**Mapk8ip3 – C-Jun-amino-terminal kinase-interacting protein 3 in Mus musculus**

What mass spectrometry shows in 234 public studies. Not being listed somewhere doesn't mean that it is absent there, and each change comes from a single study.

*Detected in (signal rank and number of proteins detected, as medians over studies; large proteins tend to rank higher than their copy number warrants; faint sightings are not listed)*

- muscle	#390 of 3500 (1 study)
- NSC-34 cells	#680 of 6300 (1 study)
- thalamus	#850 of 8800 (1 study)
- olfactory bulb	#890 of 3600 (3 studies, 870 to 1200)
- mixed forebrain culture	#900 of 3300 (1 study)
- cortical neurons (Mus musculus with West Nile virus)	#1100 of 4800 (1 study)
- prefrontal cortex	#1200 of 5600 (4 studies, 1200 to 1400)
- ventral tegmental area	#1000 of 3200 (1 study)
- lung fibroblasts	#1500 of 7100 (1 study)
- cortical neurons	#1400 of 5200 (8 studies, middle half 1000 to 2000)
- cultured hippocampal neurons	#1500 of 4400 (1 study)
- embryo head	#1900 of 7400 (1 study)
- hippocampal neurons	#1900 of 7300 (2 studies, 1100 to 2700)
- frontal cortex	#1600 of 5400 (2 studies, 1600 to 1700)
- spinal cord	#1300 of 3300 (5 studies, 1300 to 1700)
- cerebral cortex	#1700 of 5600 (12 studies, middle half 1400 to 1900)
- cortico-hippocampal neurons	#1400 of 3800 (1 study)
- striatum	#1700 of 5700 (7 studies, 660 to 2000)
- forebrain	#1600 of 4700 (2 studies, 1100 to 2000)
- brain	#1800 of 5500 (38 studies, middle half 1300 to 2400)
- lung tumor	#1600 of 4400 (1 study)
- podocytes	#2100 of 7400 (1 study)
- cortical astrocytes	#2000 of 6500 (1 study)
- testis	#2300 of 8600 (3 studies, 520 to 3800)
- cortical cultures (Mus musculus with Human alphaherpesvirus 1)	#1600 of 4100 (1 study)
- hippocampus	#1600 of 4200 (37 studies, middle half 1300 to 1800)
- heart left ventricle	#1800 of 5000 (3 studies, 1800 to 2600)
- cortical cultures	#1700 of 4200 (1 study)
- corpus callosum	#1800 of 5100 (2 studies, 1800 to 1900)
- mini-oocytes	#2100 of 6000 (1 study)
- hypothalamus	#2100 of 6200 (6 studies, 1300 to 3400)
- nucleus accumbens	#2000 of 5400 (1 study)
- cerebellum	#2000 of 5500 (9 studies, middle half 1700 to 2700)
- sciatic nerve	#1600 of 3300 (3 studies, 1500 to 2700)
- primary neurons	#2700 of 9200 (1 study)
- brainstem	#2000 of 5000 (2 studies, 1600 to 2300)
- Purkinje cells	#1400 of 2600 (1 study)
- midbrain	#2000 of 5100 (1 study)
- right ventricle	#2100 of 5000 (2 studies, 1500 to 2700)
- diaphragm	#2300 of 6100 (1 study)
- Neuro-2a cells	#2500 of 6900 (3 studies, 2300 to 4000)
- neocortex	#2200 of 5100 (1 study)
- neural stem cells	#2400 of 6500 (2 studies, 1700 to 3200)
- dentate gyrus	#1900 of 3800 (2 studies)
- spinal cord stem cell cultures	#2200 of 4900 (1 study)
- left ventricle	#2200 of 4900 (2 studies, 1700 to 2800)
- neuroblastoma tumor	#3000 of 8200 (2 studies, 2500 to 3500)
- heart	#2200 of 4500 (13 studies, middle half 1400 to 3000)
- cortical GFP-negative cells	#2300 of 4700 (1 study)
- astrocytes	#2800 of 6800 (2 studies, 2300 to 3300)
- full-grown oocytes	#2200 of 4200 (1 study)
- retina	#2400 of 4600 (6 studies, 1800 to 2600)
- left atrium	#2600 of 5500 (1 study)
- nucleus pulposus	#2300 of 4300 (1 study)
- lens	#2000 of 3100 (2 studies, 1900 to 2000)
- glomeruli	#3500 of 9700 (1 study)
- primary myoblasts	#2800 of 6000 (1 study)
- inhibitory forebrain neurons	#2300 of 3800 (1 study)
- dentate gyrus granule cell layer	#2300 of 3700 (1 study)
- hippocampal CA pyramidal cell layer	#2400 of 3800 (1 study)
- cortex	#2500 of 4200 (1 study)
- spermatocytes	#3300 of 7000 (1 study)
- neural retina	#3100 of 6200 (2 studies, 2600 to 3600)
- Hepa 1-6 cells	#3800 of 7800 (1 study)
- kidney	#3900 of 8200 (2 studies, 3400 to 4400)
- quadriceps muscle	#2800 of 4000 (1 study)
- embryonic cerebral cortex	#3500 of 6200 (2 studies, 2900 to 4100)
- late 2-cell embryo	#3200 of 5200 (2 studies, 2800 to 3600)
- late 1-cell embryo	#3200 of 5200 (2 studies, 2900 to 3500)
- right atrium	#3300 of 5500 (2 studies, 2800 to 3800)
- MII oocytes	#3200 of 5200 (2 studies, 2900 to 3600)
- fibroblasts	#3100 of 4800 (1 study)
- T cells	#3900 of 7400 (1 study)
- embryonic fibroblasts	#3800 of 6900 (3 studies, 3000 to 4400)
- round spermatids	#3900 of 7000 (1 study)
- N9 microglia	#3700 of 6300 (1 study)
- CD8+ T cells	#3800 of 6500 (1 study)
- pancreatic islets	#4300 of 8500 (2 studies, 3800 to 4900)
- intestine	#4300 of 8000 (1 study)
- MIN6 cells	#4400 of 8300 (1 study)
- liver	#4100 of 7100 (5 studies, 2100 to 4300)
- pancreatic cancer cells	#4200 of 7100 (1 study)
- lung	#4100 of 6800 (4 studies, 2000 to 4600)
- Th2 cells	#4300 of 7200 (2 studies)
- Th17 cells	#4000 of 6000 (1 study)
- BV-2 cells	#4700 of 7100 (2 studies, 4000 to 5400)
- spermatogonia	#4800 of 7300 (1 study)
- brain endothelial cells	#4900 of 7200 (1 study)
- somites	#5400 of 7800 (1 study)

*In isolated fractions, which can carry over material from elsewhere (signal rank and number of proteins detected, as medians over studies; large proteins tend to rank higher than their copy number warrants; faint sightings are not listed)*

- spinal cord, insoluble fraction	#460 of 3800 (1 study)
- cerebral cortex, synaptoneurosomes	#700 of 8600 (1 study)
- hippocampus, synaptosomes	#660 of 4800 (1 study)
- cerebral cortex, synaptosomes	#740 of 4800 (1 study)
- brain, synaptoneurosomes	#970 of 4300 (1 study)
- brain, membranes	#1000 of 4300 (2 studies, 880 to 1100)
- striatum, synaptosomes	#1900 of 7800 (1 study)
- hippocampus, cytosol	#2300 of 7800 (1 study)

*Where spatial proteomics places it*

- actin-binding proteins	cortical neurons

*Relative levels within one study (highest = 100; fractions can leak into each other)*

- brain 100, liver 24, kidney 20
- brain 100, liver 29, kidney 25
- brain 100, heart 46, lung 31, small intestine 29, down to bone marrow 19
- fractions of neural stem cells: cytosol 100, whole 71, nucleus 44

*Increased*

- Myc knockout vs control [splenic follicular B cells from mice, sorted and activated in culture with anti-IgM and IL-4 for 24 h]: 1.6x (n=3)
- TLR9 ligand added vs none, in wild-type B cells stimulated with anti-IgM and anti-CD40 [splenic CD23+ B cells from mice, purified and stimulated in vitro]: 1.9x (n=4)
- TLR9 ligand added vs none, in Rock1 knockout B cells stimulated with anti-IgM and anti-CD40 [splenic CD23+ B cells from mice, purified and stimulated in vitro]: 2.5x (n=4)
- Elp3 knockout vs control, both with 50 nM rapamycin [mouse EPP2 pancreatic cancer cells with doxycycline-induced Cas9]: 2x (n=5)
- low arginine vs normal arginine medium, both with DMSO [mouse MBEC4 brain microvascular endothelial cells]: 2.4x (n=3)
- low arginine vs normal arginine medium, both with GCN2iB [mouse MBEC4 brain microvascular endothelial cells]: 2x (n=3)
- Ndufs4 knockout vs non-targeting control [allograft tumors of mouse melanoma cells grown in C57BL/6 mice]: 1.5x (n=4)
- 4F mini-oocytes (day 21) vs in vivo fully grown oocytes [oocyte-like cells (mini-oocytes) induced in culture from mouse embryonic stem cells vs fully grown oocytes collected from ovaries of mice]: 1.5x (n=3)
- postnatal day 5 vs day 2 [oocytes isolated from mouse ovaries]: 3.9x (n=6)
- postnatal day 10 vs day 5 [oocytes isolated from mouse ovaries]: 1.6x (n=6)
- round spermatids vs late diplotene spermatocytes [sorted male germ cells from mouse testis]: 1.8x (n=3)
- zygotene vs leptotene spermatocytes [sorted male germ cells from mouse testis]: 2.1x (n=3)

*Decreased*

- activated vs naive [primary B cells from mouse lymph nodes]: quantified only in Naive (n=3)
- anti-CD40 (40 h) vs naive [B cells purified from lymph nodes of adult C57BL/6 mice]: quantified only in naive (n=3)
- anti-IgM (40 h) vs naive [B cells purified from lymph nodes of adult C57BL/6 mice]: quantified only in naive (n=3)
- anti-IgM + anti-CD40 (40 h) vs naive [B cells purified from lymph nodes of adult C57BL/6 mice]: quantified only in naive (n=3)
- anti-IgM + anti-CD40 + IL-4 (40 h) vs naive [B cells purified from lymph nodes of adult C57BL/6 mice]: quantified only in naive (n=3)
- Compound 27 Elovl1 inhibitor (5 days) vs vehicle [cytoplasmic fraction of bone marrow cells from INR leukemic mice co-cultured with bone marrow endothelial cells]: 1.5x (n=3)
- heterozygous Chchd10 mutant knock-in vs wild type [heart tissue of mice]: 1.4x (n=4)
- Rbm20 P635L knock-in vs wild type [NP-40 soluble fraction of left ventricles of 14-17 week old mice]: 1.4x (n=6)
- Rbm20 R636Q knock-in vs wild type [NP-40 soluble fraction of left ventricles of 14-17 week old mice]: 1.7x (n=6)
- bleomycin-induced fibrosis at day 28 vs healthy day 0 [lung tissue of mice]: 2x (n=4)
- 32 °C vs 37 °C, both in 350 mOsm/l medium [quiescent primary lung fibroblasts from mice, grown to confluence in culture]: 1.8x (n=2)
- postnatal day 15 vs day 10 [oocytes isolated from mouse ovaries]: 2.4x (n=6)
- beta-cell Vps41 knockout vs floxed control [pancreatic islets of female mice]: 3x (n=3)
- early diplotene vs late pachytene spermatocytes [sorted male germ cells from mouse testis]: 1.7x (n=3)

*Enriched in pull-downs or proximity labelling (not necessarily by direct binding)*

- R3 peptide pull-down vs A3 control peptide pull-down [pull-downs with biotinylated peptides from sciatic nerve axoplasm of mice]: 9.5x (n=3)
- R4 peptide pull-down vs N4 control peptide pull-down [pull-downs with biotinylated peptides from sciatic nerve axoplasm of mice]: 12x (n=3)

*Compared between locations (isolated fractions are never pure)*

- isolated brain endothelial cells vs full brain tissue [Mus musculus]: 5.4x lower (n=4)
- kidney vs brain [Mus musculus]: 5x lower (n=2)
- kidney vs brain [Mus musculus]: 4x lower (n=2)
- liver vs brain [Mus musculus]: 4.2x lower (n=2)
- liver vs brain [Mus musculus]: 3.4x lower (n=2)
- nucleus vs whole cell input [mouse neural stem cells]: 1.6x lower (n=4)
- nucleus vs cytosol [mouse neural stem cells]: 2.3x lower (n=4)

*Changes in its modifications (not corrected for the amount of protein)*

- S1192 phosphorylation (Q9ESN9): HBSS starvation (1 h) vs fed DMEM, in ULK1-re-expressing cells [ULK1/ULK2 double knockout mouse embryonic fibroblasts]: 1.7x higher (n=5)
- S366 phosphorylation (Q9ESN9): ruxolitinib and EPO vs EPO alone, wild-type JAK2 [mouse Ba/F3 pro-B cells expressing JAK2]: quantified only in WT RUX+EPO (n=4)
- S373 and/or T376 phosphorylation (K3W4S4): 32 °C vs 37 °C, both in 350 mOsm/l medium [quiescent primary lung fibroblasts from mice, grown to confluence in culture]: 1.5x lower (n=2)
- S585 phosphorylation (Q9ESN9): insulin (100 nM, 10 min) vs no insulin, in dexamethasone-treated cells [mouse 3T3-L1 adipocytes differentiated in culture]: 4.1x higher (n=4)
- S594 phosphorylation (K3W4S4): 32 °C vs 37 °C, both in 350 mOsm/l medium [quiescent primary lung fibroblasts from mice, grown to confluence in culture]: 1.8x lower (n=2)
- S603 phosphorylation (Q9ESN9): insulin (100 nM, 10 min) vs no insulin, in control cells [mouse 3T3-L1 adipocytes differentiated in culture]: 12x higher (n=6)
- S603 phosphorylation (Q9ESN9): insulin (100 nM, 10 min) vs no insulin, in dexamethasone-treated cells [mouse 3T3-L1 adipocytes differentiated in culture]: 16x higher (n=4)
- S603 phosphorylation (Q9ESN9): insulin (100 nM, 10 min) vs no insulin, in TNF-treated cells [mouse 3T3-L1 adipocytes differentiated in culture]: 5.3x higher (n=4)
- S603 phosphorylation (Q9ESN9): insulin (100 nM, 10 min) vs no insulin, in MPQ-treated cells [mouse 3T3-L1 adipocytes differentiated in culture]: 14x higher (n=4)
- S603 phosphorylation (Q9ESN9): chronic insulin vs untreated, both insulin-stimulated [mouse 3T3-L1 adipocytes differentiated in culture]: 4.9x lower (n=4)
- S603 phosphorylation (Q9ESN9): norepinephrine (30 min) vs untreated [isolated pancreatic islets of mice]: 1.4x lower (n=3)
- S685 phosphorylation (K3W4S4): 32 °C vs 37 °C, both in 350 mOsm/l medium [quiescent primary lung fibroblasts from mice, grown to confluence in culture]: 3.3x lower (n=2)
- S755 phosphorylation (Q9ESN9): HBSS starvation (1 h) vs fed DMEM, in ULK1-re-expressing cells [ULK1/ULK2 double knockout mouse embryonic fibroblasts]: 1.6x higher (n=5)
- T295 phosphorylation (K3W4S4): 32 °C vs 37 °C, both in 350 mOsm/l medium [quiescent primary lung fibroblasts from mice, grown to confluence in culture]: 2.3x lower (n=2)
- T368 phosphorylation (Q9ESN9): pilocarpine-induced status epilepticus vs mock treatment, both 4 h after, diazepam given to both [hippocampus of adult male C57BL/6N mice]: 1.3x higher (n=4)
- T764 phosphorylation (J3QNR6): K3 tauopathy transgenic vs wild type, both vehicle-treated [brain hemispheres of mice]: 1.7x higher (n=4)
- T764 phosphorylation (J3QNR6): K3 tauopathy model vs wild type, both vehicle-treated [left brain hemisphere (without cerebellum) of male mice]: 1.4x higher (n=4)